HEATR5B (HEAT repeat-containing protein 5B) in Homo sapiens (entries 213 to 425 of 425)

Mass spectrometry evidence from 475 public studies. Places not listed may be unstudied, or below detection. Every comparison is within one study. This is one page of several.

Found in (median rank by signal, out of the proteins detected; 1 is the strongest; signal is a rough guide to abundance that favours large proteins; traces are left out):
UM-UC-3 cells: #3000 of 5200 (1 study)
skin-derived mast cells: #2700 of 4100 (1 study)
Caco-2 cells (Homo sapiens with Severe acute respiratory syndrome coronavirus 2): #3400 of 6300 (2 studies, 2700 to 4200)
Kasumi-1 cells: #3300 of 5900 (1 study)
bronchial epithelial cells: #3200 of 5500 (1 study)
HAP1 cells: #3700 of 7200 (7 studies, 2000 to 5700)
293T cells (Homo sapiens with Severe acute respiratory syndrome coronavirus 2): #3800 of 7600 (1 study)
monocyte-derived mature dendritic cells: #2700 of 3900 (1 study)
ME-1 cells: #3300 of 5800 (1 study)
hTERT RPE-1 cells: #3800 of 7800 (2 studies, 2700 to 4900)
KCNR cells: #4100 of 8700 (1 study)
WM239A cells: #3700 of 7200 (1 study)
brain organoids (Homo sapiens with Oropouche virus): #3100 of 5200 (1 study)
293T cells: #3800 of 7600 (1 study)
HepG2 cells: #3800 of 7700 (11 studies, middle half 3100 to 4900)
Jurkat cells: #3800 of 7500 (5 studies, 1300 to 5200)
SU.86.86 cells: #3900 of 7900 (1 study)
Mast97 cells: #4100 of 8700 (1 study)
RKO cells: #3700 of 7000 (5 studies, 2900 to 4400)
ovarian tumor: #3700 of 7300 (3 studies, 660 to 5200)
NCI-H660 cells: #4300 of 9500 (1 study)
Flp-In 293 cells: #3800 of 7700 (1 study)
PL-21 cells: #3300 of 5700 (1 study)
U251 cells: #3600 of 6500 (2 studies, 3500 to 3600)
granulosa cells: #3000 of 4600 (1 study)
SaOS-2 cells: #3700 of 7000 (1 study)
AML cells: #3400 of 5800 (2 studies, 2900 to 3900)
THP-1 cells (Homo sapiens with Semliki Forest virus): #3100 of 4900 (1 study)
ovarian clear cell carcinoma cells: #3500 of 6100 (1 study)
MDA-MB-231 cells: #3700 of 7000 (9 studies, middle half 2700 to 4200)
A375 cells: #3700 of 6800 (7 studies, 2300 to 4800)
exocrine pancreas parenchyma: #3400 of 5900 (1 study)
embryonic stem cells: #4200 of 9000 (3 studies, 3700 to 4400)
HEK293 cells: #3900 of 7700 (19 studies, middle half 3400 to 4800)
LNCaP cells: #3900 of 7600 (2 studies, 3800 to 4000)
melanoma cells: #3900 of 7400 (1 study)
fibroblasts (Homo sapiens with human cytomegalovirus): #3700 of 6600 (1 study)
HUVEC-CS cells: #3500 of 5900 (1 study)
SW1463 cells: #4200 of 8600 (1 study)
HT-1080 cells: #4200 of 8500 (2 studies, 4000 to 4300)
lentoid bodies: #4200 of 8700 (1 study)
CD8+ CAR-T cells: #3600 of 6400 (1 study)
lung tumor: #3400 of 5700 (2 studies, 2900 to 4000)
peripheral blood AML blasts: #3400 of 5500 (1 study)
skin: #3200 of 4800 (1 study)
Burkitt lymphoma tumor: #3200 of 4900 (1 study)
colon: #3400 of 5600 (2 studies, 2700 to 4100)
Huh7 cells (Homo sapiens with MERS coronavirus): #3800 of 6900 (1 study)
cervical squamous cell carcinoma cells: #3700 of 6300 (1 study)
SW620 cells: #4100 of 7900 (1 study)
lymphoma cell lines: #4400 of 9100 (1 study)
SUM159PT cells: #3400 of 5600 (3 studies, 2000 to 3600)
iPSC-derived macrophages: #4400 of 9100 (1 study)
LX-2 cells: #3900 of 7300 (2 studies, 3900 to 4000)
1BR3-hTERT cells: #4000 of 7400 (1 study)
patient-derived tumoroids: #3800 of 6600 (1 study)
A549 cells: #4000 of 7400 (15 studies, middle half 3500 to 4300)
pancreatic cancer cells: #3900 of 7000 (2 studies, 3200 to 4700)
PC-3 cells: #3900 of 6900 (5 studies, 1000 to 4800)
hepatocytes: #3300 of 5100 (1 study)
brain microvascular endothelial cells: #3800 of 6500 (2 studies, 3200 to 4400)
OPM-2 cells: #4200 of 8100 (1 study)
N/TERT keratinocytes: #3200 of 4700 (1 study)
dermal lymphatic endothelial cells: #3200 of 4600 (1 study)
SK-N-SH cells (Homo sapiens with Severe acute respiratory syndrome coronavirus 2): #3200 of 4600 (1 study)
retinal pigment epithelium: #4000 of 7100 (1 study)
HFF-1 cells (Homo sapiens with Human betaherpesvirus 5): #3400 of 5100 (1 study)
PSN1 cells: #4500 of 8900 (1 study)
Hs 578T cells: #3500 of 5500 (1 study)
GAMG cells: #4000 of 7000 (2 studies, 3500 to 4400)
T24 cells: #4200 of 7700 (2 studies, 3400 to 5100)
A549 cells (Homo sapiens with Severe acute respiratory syndrome coronavirus 2): #3700 of 6000 (2 studies, 3100 to 4300)
OVCAR-8 cells: #3900 of 6600 (1 study)
gastric cancer cell lines: #4200 of 7500 (1 study)
T-REx-293 cells: #4600 of 8900 (1 study)
BE(2)-C cells: #4200 of 7400 (1 study)
BLM cells: #4300 of 7700 (1 study)
MFM223 and MDA-MB-231 cells: #4100 of 6900 (1 study)
KM12 cells: #4000 of 6700 (1 study)
iPSC-derived neurons: #4300 of 7500 (4 studies, 3500 to 5300)
HFFF2 cells: #4000 of 6700 (1 study)
colon goblet cells: #4100 of 6800 (1 study)
T-ALL cells: #4300 of 7500 (1 study)
Huh1 cells: #3800 of 5900 (2 studies, 2300 to 5400)
SK-N-BE(2) cells (Homo sapiens with Human alphaherpesvirus 3): #3800 of 5600 (1 study)
Ewing sarcoma xenograft tumors (Homo sapiens with Mus musculus): #3800 of 5600 (1 study)
HEK293T cells: #4300 of 7300 (17 studies, middle half 3600 to 4800)
SW480 cells: #4600 of 8200 (2 studies, 3900 to 5300)
BJ-5ta cells: #4100 of 6400 (1 study)
HFFF-TERT fibroblasts (Homo sapiens with Human betaherpesvirus 5): #4300 of 7000 (2 studies, 4200 to 4300)
embryoid bodies: #4300 of 7200 (1 study)
iPSC-derived retinal pigment epithelium: #4500 of 7600 (1 study)
induced pluripotent stem cells: #4500 of 7800 (9 studies, middle half 4000 to 5200)
hippocampal graft (Homo sapiens with Mus musculus): #4500 of 7600 (1 study)
transplanted colon organoids: #4200 of 6700 (1 study)
iPSC-derived cardiomyocytes: #4800 of 8600 (2 studies, 3600 to 5900)
MCF10A cells: #4400 of 7400 (3 studies, 2000 to 5000)
brain: #4100 of 6300 (1 study)
SKOV3-IP1 cells: #4100 of 6300 (1 study)
SK-N-BE(2) cells: #4200 of 6600 (2 studies, 3800 to 4700)
H1299 cells: #4500 of 7500 (2 studies, 3900 to 5200)
Merkel cell carcinoma xenograft tumor (Homo sapiens with Mus musculus): #5400 of 11000 (1 study)
HEK293 Flp-In cells: #4800 of 8400 (1 study)
A431 cells: #4700 of 7900 (1 study)
U-87 MG cells: #4700 of 7900 (2 studies, 4600 to 4800)
cerebral organoids: #4500 of 7200 (4 studies, 1800 to 4500)
HUVEC: #4600 of 7500 (4 studies, 2800 to 5700)
QBI-293 cells: #4400 of 7000 (1 study)
MelJuSo cells: #4300 of 6700 (1 study)
MV4-11 cells: #4500 of 7000 (4 studies, 2700 to 4500)
Calu-3 cells: #4600 of 7400 (2 studies, 4500 to 4800)
HT-29 cells: #4900 of 8300 (4 studies, 2800 to 5300)
H441 cells: #4700 of 7700 (2 studies, 4700 to 4800)
SK-MEL-147 cells: #4800 of 8000 (1 study)
endothelial colony forming cells: #4900 of 8300 (1 study)
MOLT-4 cells: #4200 of 6100 (1 study)
mobilized peripheral blood CD34+ cells: #5000 of 8300 (1 study)
leukemic stem/progenitor cells: #4800 of 7800 (1 study)
SK-MEL-2 cells: #4900 of 8000 (1 study)
AC16 cells: #4400 of 6500 (2 studies, 4400 to 4500)
MD55A3 cells: #4800 of 7700 (1 study)
Huh7 cells (Homo sapiens with SARS coronavirus): #4400 of 6500 (1 study)
LPS141 cells: #5000 of 8200 (1 study)
foreskin fibroblasts: #4700 of 7200 (1 study)
OV81.2 cells: #4800 of 7200 (1 study)
microglia: #4800 of 7200 (1 study)
prostate cancer cells: #5600 of 9600 (1 study)
hESC-derived organoids: #4800 of 7200 (1 study)
KM12C cells: #4700 of 6800 (1 study)
medulloblastoma: #5000 of 7700 (2 studies, 4800 to 5200)
MEG-01 cells: #4900 of 7300 (2 studies, 4900 to 5000)
NCI-H1975 cells: #5200 of 7900 (1 study)
BT-549 cells: #4900 of 7000 (1 study)
medulloblastoma tumor: #5300 of 8300 (1 study)
lung endothelial cells: #5400 of 8500 (1 study)
Flp-In T-REx 293 cells: #5400 of 8300 (1 study)
kidney endothelial cells: #5500 of 8500 (1 study)
brain endothelial cells: #5600 of 8500 (1 study)
cardiac endothelial cells: #5600 of 8400 (1 study)
blood outgrowth endothelial cells: #5600 of 8300 (1 study)
aortic endothelial cells: #5700 of 8600 (1 study)
liver endothelial cells: #5700 of 8400 (1 study)
trophectoderm-like cells: #5800 of 8600 (1 study)

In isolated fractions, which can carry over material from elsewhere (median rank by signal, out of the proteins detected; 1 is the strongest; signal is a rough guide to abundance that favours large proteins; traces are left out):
SHEP21N cells, membranes: #750 of 3200 (1 study)
HEK293F cells, cytoplasm: #1000 of 5700 (1 study)
HEK293F cells, nucleus: #1300 of 5100 (1 study)
Huh7 cells, cytoplasm: #1500 of 5700 (1 study)
fibroblasts, organelles (Homo sapiens with Murine respirovirus): #1700 of 6700 (1 study)
A549 cells, late endosomes (Homo sapiens with Influenza A virus): #1800 of 7200 (1 study)
fibroblasts, organelles: #1700 of 6700 (1 study)
fibroblasts, cytosol: #1800 of 6100 (1 study)
A549 cells, early endosomes (Homo sapiens with Influenza A virus): #2200 of 7400 (1 study)

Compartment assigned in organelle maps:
cytosol: NCI-H2009 cells, NCI-H727 cells
cytosol, including cytoskeleton: HCC827 cells

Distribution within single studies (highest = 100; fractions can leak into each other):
pleura cancer cell lines 100, kidney cancer cell lines 73, stomach cancer cell lines 73, large intestine cancer cell lines 69, down to bone cancer cell lines 31
PC-3 cells 100, RERF-LC-KJ cells 19, ABC-1 cells 8
HPAC cells 100, AsPC-1 cells 66, Panc 10.05 cells 61, PANC-1 cells 50, down to MIA PaCa-2 cells 31
fractions of neural stem cells: cytosol 100, whole 92, nucleus 32
fractions of HEK293T cells: SEC61b-positive ER membrane vesicles 100, whole 43, microsomes 43

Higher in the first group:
thalidomide-degrader-resistant vs parental — human A1847 ovarian cancer cells — 2.2× (n=4)
paraquat (100 µM, 24 h) vs untreated — primary human brain microvascular endothelial cells — 2.6× (n=3)
triple-negative breast tumor vs matched adjacent non-tumor tissue — surgically resected breast tissue from patients with triple-negative breast cancer — 1.6× (n=9)
SARS-CoV-2 infection (24 h) vs mock — human Calu-3 cells — 1.5× (n=3)
cortical organoids (IDMA medium) vs undifferentiated iPSCs — 10-week cortical organoids differentiated from human induced pluripotent stem cells vs human induced pluripotent stem cells (UCLiOO017-A-1 line) — 2.4× (n=3)
cortical organoids (BrainPhys medium) vs undifferentiated iPSCs — 10-week cortical organoids differentiated from human induced pluripotent stem cells vs human induced pluripotent stem cells (UCLiOO017-A-1 line) — 1.9× (n=3)
14 days of differentiation (PBS) vs undifferentiated — human neural stem cells differentiated in culture for 14 days vs human neural stem cells in culture — 1.9× (n=3)
embryoid body differentiation vs undifferentiated stem cells — embryoid bodies differentiated from human HS980 embryonic stem cells vs human HS980 embryonic stem cells — 1.3× (n=3)
50 µM mitragynine (24 h) vs DMSO vehicle — human HT-29 colorectal adenocarcinoma cells — 1.7× (n=5)
Ngn2-induced neurons (18 days) vs hiPSCs — human hiPSC-derived Ngn2-induced neurons vs human hiPSCs — 2.7× (n=2)
day 28 of neuronal differentiation vs undifferentiated iPSCs — human KOLF2.1J iPSCs differentiated into neurons in culture — 1.6× (n=5)
day 21 of differentiation vs day 0 iPSCs — human Ff-I01 iPSCs differentiated into hepatocyte-like cells in 2D culture — 1.9× (n=3)
hepatocellular carcinoma tumor vs adjacent non-tumor tissue — liver tissue from patients with hepatocellular carcinoma — 2.5× (n=124)
STARD7 shRNA knockdown vs control shRNA — human MCF7 breast cancer cells — 1.7× (n=3)
TA shRNA knockdown vs wild type (10 days) — human MKL-1 Merkel cell carcinoma cells — 1.8× (n=3)
day 18 vs day 0 of neuronal induction, 2D culture — human ReNcell neural stem cells differentiated into neurons — 1.3× (n=2)
heterozygous USP7 knockout vs wild type, differentiated — human SH-SY5Y neuroblastoma cells — 2.3× (n=3)

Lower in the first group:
EBV infection (2 days) vs uninfected — primary B cells isolated from human peripheral blood and cultured — 1.4× (n=3)
EBV infection (4 days) vs uninfected — primary B cells isolated from human peripheral blood and cultured — 1.6× (n=3)
EBV infection (7 days) vs uninfected — primary B cells isolated from human peripheral blood and cultured — 1.7× (n=3)
EBV infection (14 days) vs uninfected — primary B cells isolated from human peripheral blood and cultured — 1.7× (n=3)
EBV infection (28 days) vs uninfected — primary B cells isolated from human peripheral blood and cultured — 1.5× (n=3)
3D culture vs 2D culture — human C3A hepatocellular carcinoma cells — 1.7× (n=3)
48 h after BCR stimulation vs before stimulation — primary chronic lymphocytic leukemia B cells from peripheral blood of patients, cultured ex vivo — 2.2× (n=6)
indisulam (24 h) vs DMSO — human HCT116 cells — 1.6× (n=6)
hypoxia (1% O2, 1 week) vs normoxia (21% O2) — human HEK293 wild-type cells — 1.5× (n=3)
cPDS vs untreated — human HEK293T cells — 1.8× (n=5)
DMAC1 knockout vs wild type — human HEK293T cells — 1.7× (n=3)
DMAG-17 (3 days) vs untreated — proliferative early-passage human IMR90 lung fibroblasts — 1.5× (n=3)
day 7 of differentiation vs day 0 iPSCs — human Ff-I01 iPSCs differentiated into hepatocyte-like cells in 2D culture — 1.4× (n=3)
differentiation day 3 (72 h) vs proliferating myoblasts (day -1) — immortalized human KM155C25 skeletal muscle satellite cells — 1.4× (n=3)
differentiation day 4 (96 h) vs proliferating myoblasts (day -1) — immortalized human KM155C25 skeletal muscle satellite cells — 1.4× (n=3)
compound T (48 h) vs DMSO — human LNCaP cells — 1.5× (n=3)
MEK inhibitor (72 h) vs DMSO — human high-grade serous ovarian cancer cells — quantified only in DMSO (n=3)
pancreatoblastoma vs normal — formalin-fixed paraffin-embedded pancreas tissue from people — 1.6× (n=9)
39 °C vs 37 °C in non-silencing control cells — human U-2 OS osteosarcoma cells — quantified only in control 37 °C (n=4)

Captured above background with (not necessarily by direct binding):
ARNTL pull-down vs IgG, enzalutamide-resistant 42D cells — RIME pull-downs from human 42D enzalutamide-resistant prostate cancer cells — quantified only in ARNTL 42D (n=4)
APEX2-ILK induced vs not induced — streptavidin pull-downs of BN2-labeled proteins from human cells with doxycycline-inducible APEX2-ILK — 4× (n=3)
TurboID::SQSTM1 pull-down vs TurboID alone — streptavidin pull-downs of biotinylated proteins from human HEK-293T cells transduced with lentiviral constructs — 3.4× (n=4)
EV RNA-tagged pull-down vs control, 3 h co-incubation — RNA-binding protein pull-downs from human Jurkat T cells co-incubated with EVs from RBE cells — quantified only in EV RNA 3 h (n=3)
EV RNA-tagged pull-down vs control, 5 h co-incubation — RNA-binding protein pull-downs from human Jurkat T cells co-incubated with EVs from RBE cells — quantified only in EV RNA 5 h (n=3)
ARNTL pull-down vs IgG, cells in FBS — RIME pull-downs from human LNCaP prostate cancer cells — quantified only in ARNTL FBS (n=4)
BirA-KINDLIN3 vs wild type, both with biotin — streptavidin pull-downs from human NB4 promyelocytic leukemia cells differentiated with ATRA for 7 days — quantified only in BirA-KINDLIN3 + biotin (n=3)

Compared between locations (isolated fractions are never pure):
nucleus vs cytosol, resting cells — Homo sapiens CD4+ T cells — 3.2× lower (n=3)
membrane/organelle fraction vs cytosol, resting cells — Homo sapiens CD4+ T cells — 2.3× lower (n=3)
HUVECs vs iPSCs — Homo sapiens — 2× higher (n=3)
nucleus vs whole cell input — human neural stem cells — 2.6× lower (n=4)
nucleus vs cytosol — human neural stem cells — 3.1× lower (n=4)

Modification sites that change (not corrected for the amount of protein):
S1123 phosphorylation (Q9P2D3): 30 min anti-IgM stimulation vs unstimulated, both with DMSO solvent — human BL-2 Burkitt lymphoma cells — 1.5× higher (n=2)
S1442 phosphorylation (Q9P2D3): 10% serum (10 min) vs untreated — human DLD-1 cells — 11× lower (n=4)
S1737 phosphorylation (Q9P2D3): MRTX1257 (72 h) vs DMSO — human SW837 colorectal cancer cells — 1.3× lower (n=4)
S1739 phosphorylation (Q9P2D3): 8 days vs 0 min of differentiation — human pluripotent stem cells differentiating into cerebral organoids — 1.3× higher (n=4)
S545 and/or S548 phosphorylation (Q9P2D3): cisplatin for 24 h vs untreated, V5-CT45 cells — human OVCAR5 ovarian cancer cells — quantified only in CT45 cisplatin 24h (n=4)
T1563 phosphorylation (Q9P2D3): CRP-XL (10 µg/ml, 5 min) vs resting — washed blood platelets from healthy adult volunteers — 3.1× higher (n=5)